## Twinkle-APEX2 proximity labelling versus empty-vector control in mouse C2C12 myoblasts

Twinkle is the mitochondrial replicative DNA helicase and sits in mtDNA nucleoids. Mouse C2C12 myoblasts stably expressing Twinkle fused to the engineered peroxidase APEX2 were given biotin-phenol and a brief hydrogen peroxide pulse, which biotinylates proteins close to the fusion. Biotinylated proteins were captured on streptavidin beads and compared with pull-downs from cells carrying the empty vector.

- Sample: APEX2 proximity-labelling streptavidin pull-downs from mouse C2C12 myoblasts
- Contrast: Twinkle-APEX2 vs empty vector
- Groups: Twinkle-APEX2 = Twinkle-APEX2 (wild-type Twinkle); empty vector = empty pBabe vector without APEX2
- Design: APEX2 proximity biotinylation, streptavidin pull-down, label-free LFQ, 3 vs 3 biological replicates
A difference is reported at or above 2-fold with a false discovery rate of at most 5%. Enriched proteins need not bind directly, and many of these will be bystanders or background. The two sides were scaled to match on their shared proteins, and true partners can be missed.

Of 843 proteins compared, 141 were enriched.

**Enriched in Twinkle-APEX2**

| gene | fold | same direction in |
| --- | --- | --- |
| Shmt2 | 390x | 3/3 |
| Sdha | 73x | 3/3 |
| Hspe1 | 56x | 3/3 |
| Mthfd1l | 39x | 3/3 |
| Glud1 | 25x | 3/3 |
| Acat1 | 25x | 3/3 |
| Acadl | 25x | 3/3 |
| Trap1 | 24x | 3/3 |
| Idh3b | 21x | 3/3 |
| Acaa2 | 18x | 3/3 |
| Tufm | 18x | 3/3 |
| Hspd1 | 15x | 3/3 |
| Cs | 15x | 3/3 |
| Acadvl | 14x | 3/3 |
| Hadha | 14x | 3/3 |
| Idh3a | 13x | 3/3 |
| Hspa9 | 12x | 3/3 |
| Aco2 | 11x | 3/3 |
| Aldh18a1 | 8.7x | 3/3 |
| Pdhb | 7.1x | 3/3 |
| Atp5pb | 5.3x | 3/3 |
| Atp5f1b | 3.6x | 3/3 |
| Idh2 | 3.5x | 3/3 |
| Uqcrc2 | 2.7x | 3/3 |
| Sucla2 | 2.5x | 3/3 |
| Acot9 | 2.5x | 3/3 |
| Idh3g | 2.4x | 3/3 |
| Atp5po | 2.3x | 3/3 |

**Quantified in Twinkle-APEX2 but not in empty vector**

| gene name | replicates detected |
| --- | --- |
| Aldh2 | 3/3 |
| Twnk | 3/3 |
| Lrpprc | 3/3 |
| Ogdh | 3/3 |
| Dlst | 3/3 |
| Pitrm1 | 3/3 |
| Uqcrc1 | 3/3 |
| Gls | 3/3 |
| Prdx3 | 3/3 |
| Dlat | 3/3 |
| Oat | 3/3 |
| Gatm | 3/3 |
| Grpel1 | 3/3 |
| Aldh1l2 | 3/3 |
| Gfm1 | 3/3 |
| Pdha1 | 3/3 |
| Mthfd2 | 3/3 |
| Me2 | 3/3 |
| Etfb | 3/3 |
| Oxct1 | 3/3 |
| Pmpca | 3/3 |
| Nnt | 3/3 |
| Lonp1 | 3/3 |
| Ndufs1 | 3/3 |
| Atp5if1 | 3/3 |
| Timm44 | 3/3 |
| Slc25a12 | 3/3 |
| Atad3a | 3/3 |
| Atp5pd | 3/3 |
| Cox4i1 | 3/3 |
| Pmpcb | 3/3 |
| Iars2 | 3/3 |
| Eci1 | 3/3 |
| Tsfm | 3/3 |
| Letm1 | 3/3 |
| Cox5a | 3/3 |
| Fech | 3/3 |
| Nt5dc3 | 3/3 |
| Mrps22 | 3/3 |
| Etfa | 3/3 |
| Acadm | 3/3 |
| Prdx5 | 3/3 |
| Dld | 3/3 |
| Ndufab1 | 3/3 |
| Ndufa9 | 3/3 |
| Ndufv1 | 3/3 |
| Cisd3 | 3/3 |
| Sdhb | 3/3 |
| Nt5dc2 | 3/3 |
| Poldip2 | 3/3 |
| Fam162a | 3/3 |
| Cox5b | 3/3 |
| Pnpt1 | 3/3 |
| Pdhx | 3/3 |
| Ethe1 | 3/3 |
| Mrps35 | 3/3 |
| Clpx | 3/3 |
| Mrps27 | 3/3 |
| Mrps34 | 3/3 |
| Ndufs2 | 3/3 |
| Mrps9 | 3/3 |
| Gatd3 | 3/3 |
| Sod2 | 3/3 |
| Mecr | 3/3 |
| Ssbp1 | 3/3 |
| Tbrg4 | 3/3 |
| Atp5pf | 3/3 |
| Mrps6 | 3/3 |
| Mrpl12 | 3/3 |
| Dnaja3 | 3/3 |
| Mrpl39 | 3/3 |
| Ivd | 3/3 |
| Nfu1 | 3/3 |
| Ppa2 | 3/3 |
| Grsf1 | 3/3 |
| Afg3l2 | 3/3 |
| Lars1 | 3/3 |
| Cnn2 | 3/3 |
| Mrps17 | 3/3 |
| Ndufs3 | 3/3 |
| Mcu | 3/3 |
| Mcm6 | 3/3 |
| Mrpl21 | 3/3 |
| Hadh | 3/3 |
| Mrps31 | 3/3 |
| Ctps1 | 3/3 |
| Mrps18b | 3/3 |
| C1qbp | 3/3 |
| Mrps25 | 3/3 |
| Ptcd3 | 3/3 |
| Stoml2 | 3/3 |
| Nfs1 | 3/3 |
| Acadsb | 3/3 |
| Epb41l2 | 3/3 |
| Mars1 | 3/3 |
| Hnrnpll | 3/3 |
| Aimp2 | 3/3 |
| Rab18 | 3/3 |
| Ndufaf2 | 3/3 |
| Gnas | 3/3 |
| Nipsnap3b | 3/3 |
| Mrpl48 | 3/3 |
| Qars1 | 3/3 |
| Atp5f1e | 3/3 |
| Mmut | 3/3 |
| Mrpl46 | 3/3 |
| Cav1 | 3/3 |
| Rexo2 | 3/3 |
| Gnai2/Gnai3/Gnai1 | 3/3 |
| Supv3l1 | 3/3 |
| Cyfip1/Cyfip2 | 3/3 |
| Top2a | 3/3 |
| Crlf1 | 3/3 |

The enriched proteins are almost all mitochondrial matrix proteins: TCA-cycle enzymes, fatty-acid oxidation enzymes, mitochondrial one-carbon metabolism (SHMT2, MTHFD1L), the HSP60/HSP10 and mtHSP70 chaperones, and nucleoid-associated factors such as LRPPRC and TUFM. A matrix-targeted APEX2 control enriches much the same set, so most of this list reflects general labelling of the matrix rather than neighbours specific to nucleoids.